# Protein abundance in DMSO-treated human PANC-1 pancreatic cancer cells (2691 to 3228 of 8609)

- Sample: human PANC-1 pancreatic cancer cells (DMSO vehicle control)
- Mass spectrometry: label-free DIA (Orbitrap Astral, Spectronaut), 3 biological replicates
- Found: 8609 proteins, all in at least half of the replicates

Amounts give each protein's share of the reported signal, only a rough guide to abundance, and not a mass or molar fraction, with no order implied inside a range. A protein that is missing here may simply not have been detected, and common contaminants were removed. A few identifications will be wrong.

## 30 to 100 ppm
Symbol,Protein
AACS,Acetoacetyl-CoA synthetase
AAK1,AP2-associated protein kinase 1
AARS2,"Alanine--tRNA ligase, mitochondrial"
AATF,Protein AATF
ABCF3,ATP-binding cassette sub-family F member 3
ACACA,Acetyl-CoA carboxylase 1
ACAP2,"Arf-GAP with coiled-coil, ANK repeat and PH domain-containing protein 2"
ACYP1,Acylphosphatase-1
ADAM10,Disintegrin and metalloproteinase domain-containing protein 10
ADD3,Gamma-adducin
ADGRE5,Adhesion G protein-coupled receptor E5
AGK,"Acylglycerol kinase, mitochondrial"
AGL,Glycogen debranching enzyme
AGO1,Protein argonaute-1
AGO2,Protein argonaute-2
AKAP13,A-kinase anchor protein 13
ALKBH5,RNA demethylase ALKBH5
ALPP,"Alkaline phosphatase, placental type"
ANKRD17,Ankyrin repeat domain-containing protein 17
APPL1,DCC-interacting protein 13-alpha
ARFGAP2,ADP-ribosylation factor GTPase-activating protein 2
ARGLU1,Arginine and glutamate-rich protein 1
ARHGAP4,Rho GTPase-activating protein 4
ARHGEF2,Rho guanine nucleotide exchange factor 2
ARIH1,E3 ubiquitin-protein ligase ARIH1
ARMC8,Armadillo repeat-containing protein 8
AS3MT,Arsenite methyltransferase
ASCC1,Activating signal cointegrator 1 complex subunit 1
ASPSCR1,Tether containing UBX domain for GLUT4
ATAD2,ATPase family AAA domain-containing protein 2
ATAD3B,ATPase family AAA domain-containing protein 3B
ATG16L1,Autophagy-related protein 16-1
ATG5,Autophagy protein 5
ATP1B3,Sodium/potassium-transporting ATPase subunit beta-3
ATP5ME,"ATP synthase F(0) complex subunit e, mitochondrial"
ATP5MF,"ATP synthase F(0) complex subunit f, mitochondrial"
ATP5MJ,"ATP synthase F(0) complex subunit j, mitochondrial"
ATP6V1E1,V-type proton ATPase subunit E 1
ATP6V1H,V-type proton ATPase subunit H
ATPAF1,ATP synthase mitochondrial F1 complex assembly factor 1
ATR,Serine/threonine-protein kinase ATR
ATRX,Transcriptional regulator ATRX
AURKB,Aurora kinase B
B3GLCT,"Beta-1,3-glucosyltransferase"
B4GALNT1,"Beta-1,4 N-acetylgalactosaminyltransferase 1"
BABAM1,BRISC and BRCA1-A complex member 1
BCAR1,Breast cancer anti-estrogen resistance protein 1
BCAS2,Pre-mRNA-splicing factor SPF27
BCL2L13,Bcl-2-like protein 13
BCL9L,B-cell CLL/lymphoma 9-like protein
BET1L,BET1-like protein
BMS1,Ribosome biogenesis protein BMS1 homolog
BNIP2,BCL2/adenovirus E1B 19 kDa protein-interacting protein 2
BOLA3,BolA-like protein 3
BRAT1,Integrator complex assembly factor BRAT1
BRCA1,Breast cancer type 1 susceptibility protein
BRCC3,Lys-63-specific deubiquitinase BRCC36
C1orf52,UPF0690 protein C1orf52
C2orf49,Ashwin
CALCOCO2,Calcium-binding and coiled-coil domain-containing protein 2
CAMK2G,Calcium/calmodulin-dependent protein kinase type II subunit gamma
CASP7,Caspase-7
CASP8,Caspase-8
CAVIN3,Caveolae-associated protein 3
CC2D1B,Coiled-coil and C2 domain-containing protein 1B
CCNH,Cyclin-H
CD320,CD320 antigen
CD46,Membrane cofactor protein
CD55,Complement decay-accelerating factor
CD70,CD70 antigen
CDC16,Cell division cycle protein 16 homolog
CDC20,Cell division cycle protein 20 homolog
CDC27,Cell division cycle protein 27 homolog
CDCA3,Cell division cycle-associated protein 3
CEBPZ,CCAAT/enhancer-binding protein zeta
CENPF,Centromere protein F
CEP55,Centrosomal protein of 55 kDa
CHAF1A,Chromatin assembly factor 1 subunit A
CHD1,Chromodomain-helicase-DNA-binding protein 1
CHDH,"Choline dehydrogenase, mitochondrial"
CHEK1,Serine/threonine-protein kinase Chk1
CHM,Rab proteins geranylgeranyltransferase component A 1
CHMP6,Charged multivesicular body protein 6
CHRAC1,Chromatin accessibility complex protein 1
CHTF18,Chromosome transmission fidelity protein 18 homolog
CHTOP,Chromatin target of PRMT1 protein
CLASP1,CLIP-associating protein 1
CLPTM1,Putative lipid scramblase CLPTM1
CLU,Clusterin
CMC1,COX assembly mitochondrial protein homolog
CMTR1,Cap-specific mRNA (nucleoside-2'-O-)-methyltransferase 1
CNOT2,CCR4-NOT transcription complex subunit 2
CNOT4,CCR4-NOT transcription complex subunit 4
CNOT9,CCR4-NOT transcription complex subunit 9
COASY,Bifunctional coenzyme A synthase
COIL,Coilin
COL5A2,Collagen alpha-2(V) chain
COMMD1,COMM domain-containing protein 1
COMMD2,COMM domain-containing protein 2
COMMD7,COMM domain-containing protein 7
COPRS,Coordinator of PRMT5 and differentiation stimulator
COPS7B,COP9 signalosome complex subunit 7b
CORO1A,Coronin-1A
COX15,Heme A synthase COX15
COX20,"Cytochrome c oxidase assembly protein COX20, mitochondrial"
CPD,Carboxypeptidase D
CPT2,"Carnitine O-palmitoyltransferase 2, mitochondrial"
CRELD2,Protein disulfide isomerase CRELD2
CRIM1,Cysteine-rich motor neuron 1 protein
CSNK2A2,Casein kinase II subunit alpha'
CSTF1,Cleavage stimulation factor subunit 1
CTBS,Di-N-acetylchitobiase
CUL2,Cullin-2
DAP,Death-associated protein 1
DBR1,Lariat debranching enzyme
DCTN5,Dynactin subunit 5
DENND3,DENN domain-containing protein 3
DERPC,Decreased expression in renal and prostate cancer protein
DHX29,ATP-dependent RNA helicase DHX29
DHX35,Probable ATP-dependent RNA helicase DHX35
DIDO1,Death-inducer obliterator 1
DIMT1,Dimethyladenosine transferase
DNA2,DNA replication ATP-dependent helicase/nuclease DNA2
DNAJC13,DnaJ homolog subfamily C member 13
DNAJC3,DnaJ homolog subfamily C member 3
DNAJC5,DnaJ homolog subfamily C member 5
DNMBP,Dynamin-binding protein
DOCK7,Dedicator of cytokinesis protein 7
DPM3,Dolichol-phosphate mannosyltransferase subunit 3
DUSP3,Dual specificity protein phosphatase 3
EARS2,"Nondiscriminating glutamyl-tRNA synthetase EARS2, mitochondrial"
ECT2,Protein ECT2
EEA1,Early endosome antigen 1
EHMT2,Histone-lysine N-methyltransferase EHMT2
EI24,Etoposide-induced protein 2.4 homolog
EIF1AD,Probable RNA-binding protein EIF1AD
EIF2B2,Translation initiation factor eIF2B subunit beta
EMC2,ER membrane protein complex subunit 2
EMC4,ER membrane protein complex subunit 4
EMC7,Endoplasmic reticulum membrane protein complex subunit 7
EML1,Echinoderm microtubule-associated protein-like 1
EP400,E1A-binding protein p400
EPHA7,Ephrin type-A receptor 7
EPN2,Epsin-2
ERRFI1,ERBB receptor feedback inhibitor 1
EXOC7,Exocyst complex component 7
EXOSC1,Exosome complex component CSL4
EXOSC2,Exosome complex component RRP4
EXOSC3,Exosome complex component RRP40
EXOSC4,Exosome complex component RRP41
EXOSC8,Exosome complex component RRP43
FAHD2A,"Oxaloacetate tautomerase FAHD2A, mitochondrial"
FAM162A,Protein FAM162A
FAM98A,Protein FAM98A
FBXL12,F-box/LRR-repeat protein 12
FBXO17,F-box only protein 17
FBXO22,F-box only protein 22
FBXO9,F-box only protein 9
FERMT2,Fermitin family homolog 2
FHL3,Four and a half LIM domains protein 3
FIP1L1,Pre-mRNA 3'-end-processing factor FIP1
FKBP15,FK506-binding protein 15
FLOT1,Flotillin-1
FMR1,Fragile X messenger ribonucleoprotein 1
FN3KRP,Ketosamine-3-kinase
FNBP1,Formin-binding protein 1
GABPA,GA-binding protein alpha chain
GALM,Galactose mutarotase
GALNT1,Polypeptide N-acetylgalactosaminyltransferase 1
GEMIN4,Gem-associated protein 4
GGA3,ADP-ribosylation factor-binding protein GGA3
GINS2,DNA replication complex GINS protein PSF2
GIT2,ARF GTPase-activating protein GIT2
GLA,Alpha-galactosidase A
GLRX5,"Glutaredoxin-related protein 5, mitochondrial"
GMPPB,Mannose-1-phosphate guanylyltransferase catalytic subunit beta
GNAI3,Guanine nucleotide-binding protein G(i) subunit alpha-3
GOLPH3,Golgi phosphoprotein 3
GPATCH4,G patch domain-containing protein 4
GPKOW,G-patch domain and KOW motifs-containing protein
GPN1,GPN-loop GTPase 1
GPX1,Glutathione peroxidase 1
GPX8,Probable glutathione peroxidase 8
GRIPAP1,GRIP1-associated protein 1
GRK2,Beta-adrenergic receptor kinase 1
GSDMD,Gasdermin-D
GSK3B,Glycogen synthase kinase-3 beta
GTF2B,Transcription initiation factor IIB
H-INV:HIT000292931,
HELB,DNA helicase B
HID1,Protein HID1
HIF1AN,Hypoxia-inducible factor 1-alpha inhibitor
HMGN4,High mobility group nucleosome-binding domain-containing protein 4
HMGXB4,HMG domain-containing protein 4
HMMR,Hyaluronan mediated motility receptor
HPF1,Histone PARylation factor 1
HS1BP3,HCLS1-binding protein 3
HSBP1,Heat shock factor-binding protein 1
ID1,DNA-binding protein inhibitor ID-1
IFI35,Interferon-induced 35 kDa protein
IFIT5,Interferon-induced protein with tetratricopeptide repeats 5
ILVBL,2-hydroxyacyl-CoA lyase 2
IMP4,U3 small nucleolar ribonucleoprotein protein IMP4
INTS1,Integrator complex subunit 1
INTS3,Integrator complex subunit 3
INTS7,Integrator complex subunit 7
IPO11,Importin-11
IRF3,Interferon regulatory factor 3
ISY1,Pre-mRNA-splicing factor ISY1 homolog
ITGA5,Integrin alpha-5
JTB,Protein JTB
KCMF1,E3 ubiquitin-protein ligase KCMF1
KIF1C,Kinesin-like protein KIF1C
KIF23,Kinesin-like protein KIF23
KIF3A,Kinesin-like protein KIF3A
KIFC1,Kinesin-like protein KIFC1
KNOP1,Lysine-rich nucleolar protein 1
KRI1,Protein KRI1 homolog
L1CAM,Neural cell adhesion molecule L1
LAMP2,Lysosome-associated membrane glycoprotein 2
LAMTOR3,Ragulator complex protein LAMTOR3
LARP7,La-related protein 7
LEO1,RNA polymerase-associated protein LEO1
LGALS8,Galectin-8
LIMD1,LIM domain-containing protein 1
LMCD1,LIM and cysteine-rich domains protein 1
LNPEP,Leucyl-cystinyl aminopeptidase
LNPK,Endoplasmic reticulum junction formation protein lunapark
LPCAT1,Lysophosphatidylcholine acyltransferase 1
LRRC20,Leucine-rich repeat-containing protein 20
LSG1,Large subunit GTPase 1 homolog
LSM1,U6 snRNA-associated Sm-like protein LSm1
LSM14A,Protein LSM14 homolog A
LSM6,U6 snRNA-associated Sm-like protein LSm6
LSS,Lanosterol synthase
LYSMD2,LysM and putative peptidoglycan-binding domain-containing protein 2
M6PR,Cation-dependent mannose-6-phosphate receptor
MAP1A,Microtubule-associated protein 1A
MAP1S,Microtubule-associated protein 1S
MAP2K6,Dual specificity mitogen-activated protein kinase kinase 6
MAP7D1,MAP7 domain-containing protein 1
MAPRE2,Microtubule-associated protein RP/EB family member 2
MAPRE3,Microtubule-associated protein RP/EB family member 3
MARVELD2,MARVEL domain-containing protein 2
MCCC1,"Methylcrotonoyl-CoA carboxylase subunit alpha, mitochondrial"
MCFD2,Multiple coagulation factor deficiency protein 2
ME1,NADP-dependent malic enzyme
MECP2,Methyl-CpG-binding protein 2
MEPCE,7SK snRNA methylphosphate capping enzyme
MFAP1,Microfibrillar-associated protein 1
MGA,MAX gene-associated protein
MGMT,Methylated-DNA--protein-cysteine methyltransferase
MGST3,"Glutathione S-transferase 3, mitochondrial"
MICAL2,[F-actin]-monooxygenase MICAL2
MINPP1,Multiple inositol polyphosphate phosphatase 1
MON2,Protein MON2 homolog
MORC2,ATPase MORC2
MPHOSPH10,U3 small nucleolar ribonucleoprotein protein MPP10
MPST,3-mercaptopyruvate sulfurtransferase
MRPL27,Large ribosomal subunit protein bL27m
MRPL28,Large ribosomal subunit protein bL28m
MRPL34,Large ribosomal subunit protein bL34m
MRPL35,Large ribosomal subunit protein bL35m
MRPL49,Large ribosomal subunit protein mL49
MRPL55,Large ribosomal subunit protein mL55
MRPL58,Large ribosomal subunit protein mL62
MRPS10,Small ribosomal subunit protein uS10m
MRPS15,Small ribosomal subunit protein uS15m
MRPS25,Small ribosomal subunit protein mS25
MRPS26,Small ribosomal subunit protein mS26
MRPS30,Large ribosomal subunit protein mL65
MSTO1,Protein misato homolog 1
MTCH1,Mitochondrial carrier homolog 1
MTHFR,Methylenetetrahydrofolate reductase (NADPH)
MTX1,Metaxin-1
MVD,Diphosphomevalonate decarboxylase
MYCBP2,E3 ubiquitin-protein ligase MYCBP2
MYH14,Myosin-14
MYO10,Unconventional myosin-X
MYO5A,Unconventional myosin-Va
NAA20,N-alpha-acetyltransferase 20
NACC1,Nucleus accumbens-associated protein 1
NBN,Nibrin
NCBP3,Nuclear cap-binding protein subunit 3
NCKAP1,Nck-associated protein 1
NDC80,Kinetochore protein NDC80 homolog
NDUFA9,"NADH dehydrogenase [ubiquinone] 1 alpha subcomplex subunit 9, mitochondrial"
NDUFAF4,NADH dehydrogenase [ubiquinone] 1 alpha subcomplex assembly factor 4
NDUFB3,NADH dehydrogenase [ubiquinone] 1 beta subcomplex subunit 3
NDUFB5,"NADH dehydrogenase [ubiquinone] 1 beta subcomplex subunit 5, mitochondrial"
NDUFB7,NADH dehydrogenase [ubiquinone] 1 beta subcomplex subunit 7
NDUFS8,"NADH dehydrogenase [ubiquinone] iron-sulfur protein 8, mitochondrial"
NEMF,Ribosome quality control complex subunit NEMF
NEU1,Sialidase-1
NF2,Merlin
NFKB1,Nuclear factor NF-kappa-B p105 subunit
NFYB,Nuclear transcription factor Y subunit beta
NIPSNAP1,Protein NipSnap homolog 1
NLE1,Notchless protein homolog 1
NME4,"Nucleoside diphosphate kinase, mitochondrial"
NMRAL1,NmrA-like family domain-containing protein 1
NOL9,Polynucleotide 5'-hydroxyl-kinase NOL9
NSA2,Ribosome biogenesis protein NSA2 homolog
NT5C,"5'(3')-deoxyribonucleotidase, cytosolic type"
NUBP2,Cytosolic Fe-S cluster assembly factor NUBP2
NUP188,Nucleoporin NUP188
NUP54,Nucleoporin p54
NUP58,Nucleoporin p58/p45
OCLN,Occludin
OGFOD1,Prolyl 3-hydroxylase OGFOD1
OPLAH,5-oxoprolinase
OPTN,Optineurin
ORC6,Origin recognition complex subunit 6
ORMDL1,ORM1-like protein 1
OSBPL11,Oxysterol-binding protein-related protein 11
PALS2,Protein PALS2
PATL1,Protein PAT1 homolog 1
PCK2,"Phosphoenolpyruvate carboxykinase [GTP], mitochondrial"
PCLAF,PCNA-associated factor
PDCD2,Programmed cell death protein 2
PDE6D,"Retinal rod rhodopsin-sensitive cGMP 3',5'-cyclic phosphodiesterase subunit delta"
PDPR,"Pyruvate dehydrogenase phosphatase regulatory subunit, mitochondrial"
PDXDC1,Pyridoxal-dependent decarboxylase domain-containing protein 1
PFKFB4,"6-phosphofructo-2-kinase/fructose-2,6-bisphosphatase 4"
PGK2,Phosphoglycerate kinase 2
PHC2,Polyhomeotic-like protein 2
PHIP,PH-interacting protein
PHLDA2,Pleckstrin homology-like domain family A member 2
PHRF1,PHD and RING finger domain-containing protein 1
PI4K2A,Phosphatidylinositol 4-kinase type 2-alpha
PIGS,GPI-anchor transamidase component PIGS
PIGT,GPI-anchor transamidase component PIGT
PIK3R4,Phosphoinositide 3-kinase regulatory subunit 4
PITHD1,PITH domain-containing protein 1
PLEKHF1,Pleckstrin homology domain-containing family F member 1
PLK1,Serine/threonine-protein kinase PLK1
PMM1,Phosphomannomutase 1
PNO1,RNA-binding protein PNO1
POGK,Pogo transposable element with KRAB domain
POLA1,DNA polymerase alpha catalytic subunit
POLD1,DNA polymerase delta catalytic subunit
POLD2,DNA polymerase delta subunit 2
POLDIP3,Polymerase delta-interacting protein 3
POLR1A,DNA-directed RNA polymerase I subunit RPA1
POLR2C,DNA-directed RNA polymerase II subunit RPB3
POLR2D,DNA-directed RNA polymerase II subunit RPB4
POLR3C,DNA-directed RNA polymerase III subunit RPC3
POM121,Nuclear envelope pore membrane protein POM 121
POM121C,Nuclear envelope pore membrane protein POM 121C
POP1,Ribonucleases P/MRP protein subunit POP1
POT1,Protection of telomeres protein 1
POTEI,POTE ankyrin domain family member I
PPIP5K2,Inositol hexakisphosphate and diphosphoinositol-pentakisphosphate kinase 2
PPP1R13L,RelA-associated inhibitor
PPP3R1,Calcineurin subunit B type 1
PPP4R1,Serine/threonine-protein phosphatase 4 regulatory subunit 1
PPP4R3A,Serine/threonine-protein phosphatase 4 regulatory subunit 3A
PPP6R1,Serine/threonine-protein phosphatase 6 regulatory subunit 1
PPWD1,Peptidylprolyl isomerase domain and WD repeat-containing protein 1
PREB,Guanine nucleotide-exchange factor SEC12
PRIM2,DNA primase large subunit
PRKAB1,5'-AMP-activated protein kinase subunit beta-1
PRKAG2,5'-AMP-activated protein kinase subunit gamma-2
PRPF38A,Pre-mRNA-splicing factor 38A
PRPF38B,Pre-mRNA-splicing factor 38B
PRPSAP2,Phosphoribosyl pyrophosphate synthase-associated protein 2
PRXL2A,Peroxiredoxin-like 2A
PSMF1,Proteasome inhibitor PI31 subunit
PTCD3,Small ribosomal subunit protein mS39
PTGR3,Prostaglandin reductase 3
PTK7,Inactive tyrosine-protein kinase 7
PUDP,Pseudouridine-5'-phosphatase
PYGL,"Glycogen phosphorylase, liver form"
QNG1,Queuosine 5'-phosphate N-glycosylase/hydrolase
QRSL1,"Glutamyl-tRNA(Gln) amidotransferase subunit A, mitochondrial"
QSOX2,Sulfhydryl oxidase 2
RAB13,Ras-related protein Rab-13
RAB23,Ras-related protein Rab-23
RAB34,Ras-related protein Rab-34
RABEP2,Rab GTPase-binding effector protein 2
RABGAP1L,Rab GTPase-activating protein 1-like
RAD21,Double-strand-break repair protein rad21 homolog
RALA,Ras-related protein Ral-A
RAP2A,Ras-related protein Rap-2a
RBM10,RNA-binding protein 10
RBM12B,RNA-binding protein 12B
RBMS1,"RNA-binding motif, single-stranded-interacting protein 1"
RBMX2,"RNA-binding motif protein, X-linked 2"
RCOR3,REST corepressor 3
RFC5,Replication factor C subunit 5
RIGI,Antiviral innate immune response receptor RIG-I
RIPK1,Receptor-interacting serine/threonine-protein kinase 1
RLIG1,RNA ligase 1
RNF2,E3 ubiquitin-protein ligase RING2
RNF214,RING finger protein 214
ROMO1,Reactive oxygen species modulator 1
RPP14,Ribonuclease P protein subunit p14
RPP38,Ribonuclease P protein subunit p38
RPP40,Ribonuclease P protein subunit p40
RPS6KA5,Ribosomal protein S6 kinase alpha-5
RPUSD2,Pseudouridylate synthase RPUSD2
RRAGC,Ras-related GTP-binding protein C
RRAS2,Ras-related protein R-Ras2
RTKN,Rhotekin
RTN4IP1,"NAD(P)H oxidoreductase RTN4IP1, mitochondrial"
RWDD4,RWD domain-containing protein 4
SASS6,Spindle assembly abnormal protein 6 homolog
SCAF8,SR-related and CTD-associated factor 8
SCAMP1,Secretory carrier-associated membrane protein 1
SCOC,Short coiled-coil protein
SCRIB,Protein scribble homolog
SCYL1,N-terminal kinase-like protein
SEPTIN8,Septin-8
SFSWAP,"Splicing factor, suppressor of white-apricot homolog"
SH3BP4,SH3 domain-binding protein 4
SHOC2,Leucine-rich repeat protein SHOC-2
SIRT2,NAD-dependent protein deacetylase sirtuin-2
SLC16A1,Monocarboxylate transporter 1
SLC25A20,Mitochondrial carnitine/acylcarnitine carrier protein
SLC35F2,Solute carrier family 35 member F2
SLC39A7,Zinc transporter SLC39A7
SLC4A1AP,Kanadaptin
SLC4A2,Anion exchange protein 2
SLF2,SMC5-SMC6 complex localization factor protein 2
SMAD9,Mothers against decapentaplegic homolog 9
SMAP2,Stromal membrane-associated protein 2
SMN1,Survival motor neuron protein
SNRPE,Small nuclear ribonucleoprotein E
SNX17,Sorting nexin-17
SP3,Transcription factor Sp3
SPAG5,Sperm-associated antigen 5
SPARC,SPARC
SPART,Spartin
SPATA20,Spermatogenesis-associated protein 20
SPDL1,Protein Spindly
SPTLC2,Serine palmitoyltransferase 2
ST7,Suppressor of tumorigenicity 7 protein
STAM,Signal transducing adapter molecule 1
STAMBP,STAM-binding protein
STK10,Serine/threonine-protein kinase 10
STK4,Serine/threonine-protein kinase 4
STRN,Striatin
STXBP3,Syntaxin-binding protein 3
SUPV3L1,"ATP-dependent RNA helicase SUPV3L1, mitochondrial"
SURF4,Surfeit locus protein 4
SYMPK,Symplekin
TAGLN3,Transgelin-3
TAX1BP1,Tax1-binding protein 1
TBC1D24,TBC1 domain family member 24
TBL3,Transducin beta-like protein 3
TCEAL3,Transcription elongation factor A protein-like 3
TENM2,Teneurin-2
TFB1M,"Dimethyladenosine transferase 1, mitochondrial"
TFCP2,Alpha-globin transcription factor CP2
THEM6,Protein THEM6
THOC1,THO complex subunit 1
THOC5,THO complex subunit 5
THUMPD3,tRNA (guanine(6)-N(2))-methyltransferase THUMP3
TIMM23,Mitochondrial import inner membrane translocase subunit Tim23
TIPIN,TIMELESS-interacting protein
TJP1,Tight junction protein 1
TLE3,Transducin-like enhancer protein 3
TLK2,Serine/threonine-protein kinase tousled-like 2
TMA16,Translation machinery-associated protein 16
TMED2,Transmembrane emp24 domain-containing protein 2
TMED5,Transmembrane emp24 domain-containing protein 5
TMEM135,Transmembrane protein 135
TMEM167A,Protein kish-A
TMEM214,Transmembrane protein 214
TMEM87A,Transmembrane protein 87A
TOMM20,Mitochondrial import receptor subunit TOM20 homolog
TOMM22,Mitochondrial import receptor subunit TOM22 homolog
TOP3A,DNA topoisomerase 3-alpha
TP53I3,Quinone oxidoreductase PIG3
TPRKB,EKC/KEOPS complex subunit TPRKB
TRAPPC1,Trafficking protein particle complex subunit 1
TRAPPC2L,Trafficking protein particle complex subunit 2-like protein
TRAPPC5,Trafficking protein particle complex subunit 5
TRIO,Triple functional domain protein
TRIP10,Cdc42-interacting protein 4
TRIP11,Thyroid receptor-interacting protein 11
TRMT1L,tRNA (guanine(27)-N(2))-dimethyltransferase
TRMT61A,tRNA (adenine(58)-N(1))-methyltransferase catalytic subunit TRMT61A
TRNT1,"CCA tRNA nucleotidyltransferase 1, mitochondrial"
TSC22D1,TSC22 domain family protein 1
TSC22D4,TSC22 domain family protein 4
TSEN34,tRNA-splicing endonuclease subunit Sen34
TST,Thiosulfate sulfurtransferase
TTC27,Tetratricopeptide repeat protein 27
TTC4,Tetratricopeptide repeat protein 4
TUT1,Speckle targeted PIP5K1A-regulated poly(A) polymerase
TXLNG,Gamma-taxilin
UBASH3B,Ubiquitin-associated and SH3 domain-containing protein B
UBE2A,Ubiquitin-conjugating enzyme E2 A
UBE2O,(E3-independent) E2 ubiquitin-conjugating enzyme
UBE3C,Ubiquitin-protein ligase E3C
UBL7,Ubiquitin-like protein 7
UBR1,E3 ubiquitin-protein ligase UBR1
UBR5,E3 ubiquitin-protein ligase UBR5
UPF3B,Regulator of nonsense transcripts 3B
UQCR10,Cytochrome b-c1 complex subunit 9
USP24,Ubiquitin carboxyl-terminal hydrolase 24
USP4,Ubiquitin carboxyl-terminal hydrolase 4
USP47,Ubiquitin carboxyl-terminal hydrolase 47
UTP11,Probable U3 small nucleolar RNA-associated protein 11
UTP14C,U3 small nucleolar RNA-associated protein 14 homolog C
UTP20,Small subunit processome component 20 homolog
UTP25,U3 small nucleolar RNA-associated protein 25 homolog
UTP6,U3 small nucleolar RNA-associated protein 6 homolog
VDAC3,Non-selective voltage-gated ion channel VDAC3
VIRMA,Protein virilizer homolog
VPS37B,Vacuolar protein sorting-associated protein 37B
VPS8,Vacuolar protein sorting-associated protein 8 homolog
VWA1,von Willebrand factor A domain-containing protein 1
WASH3P/WASH2P,Putative WAS protein family homolog 3
WASHC4,WASH complex subunit 4
WASHC5,WASH complex subunit 5
WDHD1,WD repeat and HMG-box DNA-binding protein 1
WDR33,pre-mRNA 3' end processing protein WDR33
WDR4,tRNA (guanine-N(7)-)-methyltransferase non-catalytic subunit WDR4
WRNIP1,ATPase WRNIP1
XAB2,Pre-mRNA-splicing factor SYF1
XPO7,Exportin-7
XPOT,Exportin-T
YBX2,Y-box-binding protein 2
YLPM1,YLP motif-containing protein 1
YTHDC1,YTH domain-containing protein 1
ZBTB8OS,Protein archease
ZC3H18,Zinc finger CCCH domain-containing protein 18
ZFAND6,AN1-type zinc finger protein 6
ZMAT2,Zinc finger matrin-type protein 2
ZMYM1,Zinc finger MYM-type protein 1
ZNF143,Zinc finger protein 143
ZNF428,Zinc finger protein 428
ZNF593,Zinc finger protein 593
ZNF638,Zinc finger protein 638
ZNF646,Zinc finger protein 646
ZNHIT2,Zinc finger HIT domain-containing protein 2